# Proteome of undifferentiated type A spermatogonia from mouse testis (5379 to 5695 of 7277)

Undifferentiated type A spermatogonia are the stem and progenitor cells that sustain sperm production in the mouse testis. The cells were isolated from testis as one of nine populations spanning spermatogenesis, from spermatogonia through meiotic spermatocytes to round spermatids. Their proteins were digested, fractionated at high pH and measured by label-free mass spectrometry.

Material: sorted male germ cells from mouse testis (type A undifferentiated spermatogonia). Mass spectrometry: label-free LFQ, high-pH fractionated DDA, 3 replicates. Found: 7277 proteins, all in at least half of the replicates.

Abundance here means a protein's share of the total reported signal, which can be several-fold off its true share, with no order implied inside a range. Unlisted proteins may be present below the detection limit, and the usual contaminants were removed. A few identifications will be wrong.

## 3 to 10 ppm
ATP-binding cassette sub-family A member 2 (Abca2); ATP-binding cassette sub-family B member 10, mitochondrial (Abcb10); Multidrug resistance-associated protein 1 (Abcc1); ATP-binding cassette sub-family C member 10 (Abcc10); Ankyrin repeat and BTB/POZ domain-containing protein 2 (Abtb2); Acetyl-CoA carboxylase 2 (Acacb); Disintegrin and metalloproteinase domain-containing protein 10 (Adam10); Adhesion G protein-coupled receptor L2 (Adgrl2); 1-acyl-sn-glycerol-3-phosphate acyltransferase gamma (Agpat3); LIM domain-containing protein ajuba (Ajuba); Dolichyl pyrophosphate Glc1Man9GlcNAc2 alpha-1,3-glucosyltransferase (Alg8); AP-1 complex subunit sigma-2 (Ap1s2); AP-4 complex subunit epsilon-1 (Ap4e1); Amyloid protein-binding protein 2 (Appbp2); ADP-ribosylation factor 2 (Arf2); Rho GTPase-activating protein 18 (Arhgap18); Rho GTPase-activating protein 44 (Arhgap44); Rho guanine nucleotide exchange factor 16 (Arhgef16); Rho guanine nucleotide exchange factor 25 (Arhgef25); AT-rich interactive domain-containing protein 4A (Arid4a); ADP-ribosylation factor-like protein 2-binding protein (Arl2bp).
ADP-ribosylation factor-like protein 6-interacting protein 4 (Arl6ip4); Cyclic AMP-dependent transcription factor ATF-7 (Atf7); Sodium/potassium-transporting ATPase subunit alpha-2 (Atp1a2); Ataxin-7-like protein 3B (Atxn7l3b); Cell death regulator Aven (Aven); Late secretory pathway protein AVL9 homolog (Avl9); 5-azacytidine-induced protein 2 (Azi2); Uncharacterized protein C1orf122 homolog (B1ARW8); Protein PTHB1 (Bbs9); B-cell lymphoma/leukemia 10 (Bcl10); Bcl-2-like protein 1 (Bcl2l1); Serine/threonine-protein kinase B-raf (Braf); Breast cancer metastasis-suppressor 1 homolog (Brms1); Voltage-dependent calcium channel subunit alpha-2/delta-1 (Cacna2d1); Carnosine N-methyltransferase (Carnmt1); Carbonyl reductase [NADPH] 2 (Cbr2); Coiled-coil domain-containing protein 127 (Ccdc127); Coiled-coil domain-containing protein 167 (Ccdc167); Dynein regulatory complex subunit 2 (Ccdc65); Coiled-coil domain-containing protein 88B (Ccdc88b); Cyclin-L1 (Ccnl1).
CD180 antigen (Cd180); CD82 antigen (Cd82); Serine/threonine-protein kinase MRCK gamma (Cdc42bpg); CDP-diacylglycerol--inositol 3-phosphatidyltransferase (Cdipt); Cyclin-dependent kinase 6 (Cdk6); Phosphatidate cytidylyltransferase 1 (Cds1); Centromere protein I (Cenpi); Centrosomal protein of 68 kDa (Cep68); Centrosomal protein of 70 kDa (Cep70); Centrosomal protein of 97 kDa (Cep97); Cilia- and flagella-associated protein 410 (Cfap410); Cilia- and flagella-associated protein 418 (Cfap418); Rab proteins geranylgeranyltransferase component A 2 (Chml); Chromatin accessibility complex protein 1 (Chrac1); Chloride intracellular channel protein 6 (Clic6); Metal transporter CNNM4 (Cnnm4); Collagen alpha-1(II) chain (Col2a1); Cytochrome c oxidase assembly protein COX16 homolog, mitochondrial (Cox16); Protein cramped-like (Cramp1); Casein kinase I isoform gamma-1 (Csnk1g1); Cystathionine gamma-lyase (Cth).
Diazepam-binding inhibitor-like 5 (Dbil5); DDB1- and CUL4-associated factor 10 (Dcaf10); DDB1- and CUL4-associated factor 11 (Dcaf11); DENN domain-containing protein 2B (Dennd2b); Dehydrogenase/reductase SDR family member 7 (Dhrs7); Meiotic recombination protein DMC1/LIM15 homolog (Dmc1); Dynein axonemal heavy chain 12 (Dnah12); Dynein axonemal heavy chain 2 (Dnah2); 2-(3-amino-3-carboxypropyl)histidine synthase subunit 1 (Dph1); Dipeptidyl peptidase 8 (Dpp8); Protein C-mannosyl-transferase DPY19L1 (Dpy19l1); Dysbindin (Dtnbp1); Probable RNA-binding protein EIF1AD (Eif1ad); Eukaryotic translation initiation factor 5A-2 (Eif5a2); Cytosolic endo-beta-N-acetylglucosaminidase (Engase); Ectonucleoside triphosphate diphosphohydrolase 5 (Entpd5); Fumarylacetoacetase (Fah); Oxaloacetate tautomerase Fahd2a, mitochondrial (Fahd2a); Protein FAM13B (Fam13b); Uncharacterized protein FAM241A (Fam241a); Protein FAM83D (Fam83d).
Fanconi anemia group G protein homolog (Fancg); F-box only protein 3 (Fbxo3); F-box only protein 42 (Fbxo42); Peptidyl-prolyl cis-trans isomerase FKBP11 (Fkbp11); FERM domain-containing protein 8 (Frmd8); GRB2-associated-binding protein 1 (Gab1); GAS2-like protein 1 (Gas2l1); Transcription factor GATA-4 (Gata4); Grancalcin (Gca); Glutaryl-CoA dehydrogenase, mitochondrial (Gcdh); Gem-associated protein 6 (Gemin6); Glucose-induced degradation protein 4 homolog (Gid4); GTPase IMAP family member 4 (Gimap4); Beta-galactosidase-1-like protein (Glb1l); Glutaredoxin-2, mitochondrial (Glrx2); Glia maturation factor gamma (Gmfg); Guanine nucleotide-binding protein G(I)/G(S)/G(O) subunit gamma-10 (Gng10); Golgi integral membrane protein 4 (Golim4); Vasculin (Gpbp1); Genetic suppressor element 1 (Gse1); tRNA-queuosine alpha-mannosyltransferase (Gtdc1).
Putative GTP-binding protein 6 (Gtpbp6); Interferon-induced very large GTPase 1 (Gvin1); Testis-specific H1 histone (H1-7); HEAT repeat-containing protein 6 (Heatr6); Methyltransferase HEMK2 (Hemk2); Probable ATP-dependent DNA helicase HFM1 (Hfm1); Signal peptide peptidase (Hm13); Homeobox-containing protein 1 (Hmbox1); Hematopoietic prostaglandin D synthase (Hpgds); GTPase HRas (Hras); Heat shock factor 2-binding protein (Hsf2bp); Basement membrane-specific heparan sulfate proteoglycan core protein (Hspg2); Little elongation complex subunit 2 (Ice2); Interferon-induced transmembrane protein 3 (Ifitm3/Ifitm2); Inhibitor of nuclear factor kappa-B kinase subunit beta (Ikbkb); Alpha-internexin (Ina); Integrator complex subunit 15 (Ints15); Inositol hexakisphosphate kinase 1 (Ip6k1); Dynein regulatory complex protein 9 (Iqcg); KICSTOR complex protein ITFG2 (Itfg2); Integrin beta-3 (Itgb3).
Protein ITPRID2 (Itprid2); Cysteine-rich protein 2-binding protein (Kat14); BTB/POZ domain-containing adapter for CUL3-mediated RhoA degradation protein 3 (Kctd10); BTB/POZ domain-containing protein KCTD20 (Kctd20); Protein hinderin (Kiaa1328); UPF0606 protein KIAA1549 (Kiaa1549); Kinesin-like protein KIF14 (Kif14); Kinesin-like protein KIF18A (Kif18a); Kelch-like protein 15 (Klhl15); Histone-lysine N-methyltransferase 2C (Kmt2c); Laminin subunit gamma-3 (Lamc3); Protein lin-28 homolog B (Lin28b); Protein lin-54 homolog (Lin54); Octanoyl-[acyl-carrier-protein]:protein N-octanoyltransferase LIPT2, mitochondrial (Lipt2); VIP36-like protein (Lman2l); G-protein coupled receptor-associated protein LMBRD2 (Lmbrd2); Lysophospholipid acyltransferase LPCAT4 (Lpcat4); Acyl-CoA:lysophosphatidylglycerol acyltransferase 1 (Lpgat1); Phosphatidate phosphatase LPIN2 (Lpin2); Leucine-rich repeats and immunoglobulin-like domains protein 2 (Lrig2); Leucine-rich repeat-containing protein 49 (Lrrc49).
Ensconsin (Map7); Serine/threonine-protein kinase MARK1 (Mark1); MAP3K12-binding inhibitory protein 1 (Mbip); DNA helicase MCM9 (Mcm9); Mediator of RNA polymerase II transcription subunit 29 (Med29); Methionine aminopeptidase 1D, mitochondrial (Metap1d); rRNA N(6)-adenosine-methyltransferase METTL5 (Mettl5); RNA-binding protein MEX3D (Mex3d); Alpha-1,6-mannosyl-glycoprotein 2-beta-N-acetylglucosaminyltransferase (Mgat2); Mitochondrial dynamics protein MID51 (Mief1); Migration and invasion enhancer 1 (Mien1); ATPase MORC2B (Morc2b); Mannose-P-dolichol utilization defect 1 protein (Mpdu1); rRNA methyltransferase 3, mitochondrial (Mrm3); Maestro heat-like repeat-containing protein family member 2A (Mroh2a); Large ribosomal subunit protein uL18m (Mrpl18); Large ribosomal subunit protein mL42 (Mrpl42); Large ribosomal subunit protein mL52 (Mrpl52); Male-specific lethal 1 homolog (Msl1); Methionine-R-sulfoxide reductase B3, mitochondrial (Msrb3); Mdm2-binding protein (Mtbp).
Myoneurin (Mynn); Mitotic-spindle organizing protein 1 (Mzt1); N-alpha-acetyltransferase 20 (Naa20); Glutamine-dependent NAD(+) synthetase (Nadsyn1); Neurobeachin-like protein 2 (Nbeal2); Neutrophil cytosol factor 1 (Ncf1); NADH dehydrogenase (ubiquinone) complex I, assembly factor 6 (Ndufaf6); Nebulette (Nebl); Nuclear factor 1 B-type (Nfib); Nuclear factor NF-kappa-B p100 subunit (Nfkb2); Transcriptional repressor NF-X1 (Nfx1); Nucleoside diphosphate kinase 6 (Nme6); Nicotinamide/nicotinic acid mononucleotide adenylyltransferase 1 (Nmnat1); Nicotinamide/nicotinic acid mononucleotide adenylyltransferase 3 (Nmnat3); Endonuclease III-like protein 1 (Nthl1); NAD-capped RNA hydrolase NUDT12 (Nudt12); N-glycosylase/DNA lyase (Ogg1); OTU domain-containing protein 6A (Otud6a); Protein-arginine deiminase type-3 (Padi3); Polyadenylate-binding protein-interacting protein 2B (Paip2b); InaD-like protein (Patj).
Programmed cell death protein 7 (Pdcd7); High affinity cAMP-specific and IBMX-insensitive 3',5'-cyclic phosphodiesterase 8A (Pde8a); PDZ and LIM domain protein 4 (Pdlim4); Profilin-3 (Pfn3); Geranylgeranyl transferase type-1 subunit beta (Pggt1b); PHD finger protein 1 (Phf1); Pyridoxal phosphate phosphatase PHOSPHO2 (Phospho2); Phosphatidylinositol 4,5-bisphosphate 3-kinase catalytic subunit delta isoform (Pik3cd); Type 2 phosphatidylinositol 4,5-bisphosphate 4-phosphatase (Pip4p2); Pleckstrin homology domain-containing family A member 1 (Plekha1); Phospholipid phosphatase 3 (Plpp3); Centrosomal protein POC5 (Poc5); DNA-directed RNA polymerase I subunit RPA12 (Polr1h); Serum paraoxonase/arylesterase 2 (Pon2); Inositol hexakisphosphate and diphosphoinositol-pentakisphosphate kinase 2 (Ppip5k2); Protein phosphatase 1 regulatory subunit 37 (Ppp1r37); Protein phosphatase PTC7 homolog (Pptc7); Serine/threonine-protein kinase D3 (Prkd3); Proteasome subunit beta type-8 (Psmb8); Phosphatidylserine synthase 2 (Ptdss2); Protein-tyrosine kinase 2-beta (Ptk2b).
Phosphatidylglycerophosphatase and protein-tyrosine phosphatase 1 (Ptpmt1); Receptor-type tyrosine-protein phosphatase gamma (Ptprg); Pyrroline-5-carboxylate reductase 1, mitochondrial (Pycr1); Uncharacterized protein C3orf38 homolog (Q3TTL0); Uncharacterized protein C9orf85 homolog (Q9CQ90); UPF0449 protein C19orf25 homolog (Q9D7E4); Uncharacterized protein C11orf97 homolog (Q9DAE7); Ras-related protein Rab-32 (Rab32); Ras-related protein Rab-35 (Rab35); Guanine nucleotide exchange factor for Rab-3A (Rab3il1); Helicase ARIP4 (Rad54l2); Ran-binding protein 6 (Ranbp6); Ras association domain-containing protein 2 (Rassf2); DNA endonuclease RBBP8 (Rbbp8); RNA-binding protein 45 (Rbm45); REST corepressor 3 (Rcor3); RE1-silencing transcription factor (Rest); Proto-oncogene tyrosine-protein kinase receptor Ret (Ret); Regulator of G-protein signaling 10 (Rgs10); RILP-like protein 1 (Rilpl1); E3 ubiquitin-protein ligase RING1 (Ring1).
Serine/threonine-protein kinase RIO2 (Riok2); Regulator of MON1-CCZ1 complex (Rmc1); Regulator of microtubule dynamics protein 2 (Rmdn2); Reactive oxygen species modulator 1 (Romo1); Retinitis pigmentosa 9 protein homolog (rp9); Ribosomal protein S6 kinase alpha-4 (Rps6ka4); Protein S100-A11 (S100a11); Protein S100-A13 (S100a13); Spindle assembly abnormal protein 6 homolog (Sass6); SEC14-like protein 1 (Sec14l1); Thioredoxin reductase-like selenoprotein T (Selenot); Septin-5 (Septin5); SEC14 domain and spectrin repeat-containing protein 1 (Sestd1); Histone-lysine N-methyltransferase SETDB2 (Setdb2); SH3 and PX domain-containing protein 2B (Sh3pxd2b); SKA complex subunit 1 (Ska1); Solute carrier family 23 member 2 (Slc23a2); Peroxisomal membrane protein PMP34 (Slc25a17); Mitochondrial adenyl nucleotide antiporter SLC25A25 (Slc25a25); Equilibrative nucleoside transporter 1 (Slc29a1); Solute carrier family 2, facilitated glucose transporter member 1 (Slc2a1).
Multidrug and toxin extrusion protein 2 (Slc47a2); Mothers against decapentaplegic homolog 1 (Smad1); Mothers against decapentaplegic homolog 5 (Smad5); Sperm motility kinase Tcr mutant form (Smoktcr); snRNA-activating protein complex subunit 1 (Snapc1); Sorting nexin-15 (Snx15); Spermatogenesis- and oogenesis-specific basic helix-loop-helix-containing protein 1 (Sohlh1); Sorbin and SH3 domain-containing protein 1 (Sorbs1); Transcription factor SOX-3 (Sox3); Sperm acrosome membrane-associated protein 3 (Spaca3); Striated muscle-specific serine/threonine-protein kinase (Speg); AMSH-like protease (Stambpl1); StAR-related lipid transfer protein 3 (Stard3); StAR-related lipid transfer protein 5 (Stard5); Stimulated by retinoic acid gene 8 protein (Stra8); Surfeit locus protein 1 (Surf1); Supervillin (Svil); Nesprin-3 (Syne3); Transcription initiation factor TFIID subunit 3 (Taf3); Transport and Golgi organization protein 6 homolog (Tango6); Serine/threonine-protein kinase TAO2 (Taok2).
Threonine aspartase 1 (Tasp1); TBC1 domain family member 2B (Tbc1d2b); TRPM8 channel-associated factor 2 (Tcaf2); Transforming growth factor-beta receptor-associated protein 1 (Tgfbrap1); Homeobox protein TGIF2 (Tgif2); Thymidine kinase, cytosolic (Tk1); Bax inhibitor 1 (Tmbim6); Transmembrane and coiled-coil domain-containing protein 6 (Tmco6); Transmembrane protein 120A (Tmem120a); Tenascin (Tnc); Torsin-1A (Tor1a); Torsin-1B (Tor1b); Tubulin polyglutamylase complex subunit 1 (Tpgs1); Thiamine pyrophosphokinase 1 (Tpk1); Translocating chain-associated membrane protein 1 (Tram1); Tripartite motif-containing protein 26 (Trim26); Short transient receptor potential channel 4-associated protein (Trpc4ap); Pseudouridylate synthase TRUB1 (Trub1); tRNA-splicing endonuclease subunit Sen2 (Tsen2); Testis-specific gene 10 protein (Tsga10); Gamma-tubulin complex component 6 (Tubgcp6).
Thioredoxin domain-containing protein 16 (Txndc16); Ubiquitin-conjugating enzyme E2 B (Ube2b); Ubiquitin-protein ligase E3B (Ube3b); RING finger protein 37 (Ubox5); Ubiquitin domain-containing protein 2 (Ubtd2); Serine/threonine-protein kinase ULK3 (Ulk3); RING finger protein unkempt homolog (Unk); Uridine phosphorylase 1 (Upp1); Cytochrome b-c1 complex subunit 6, mitochondrial (Uqcrh); Upstream stimulatory factor 2 (Usf2); Ubiquitin carboxyl-terminal hydrolase 54 (Usp54); Protein N-lysine methyltransferase METTL21D (Vcpkmt); Vitamin K epoxide reductase complex subunit 1-like protein 1 (Vkorc1l1); Vacuolar protein sorting-associated protein 54 (Vps54); Telomerase Cajal body protein 1 (Wrap53); WD repeat-containing protein WRAP73 (Wrap73); Protein YIPF3 (Yipf3); Protein YIPF5 (Yipf5); Transcriptional regulator Kaiso (Zbtb33); Zinc finger CCHC domain-containing protein 10 (Zcchc10); mRNA decay activator protein ZFP36L2 (Zfp36l2).
E3 ubiquitin-protein ligase ZFP91 (Zfp91); U2 small nuclear ribonucleoprotein auxiliary factor 35 kDa subunit-related protein 2 (Zrsr2).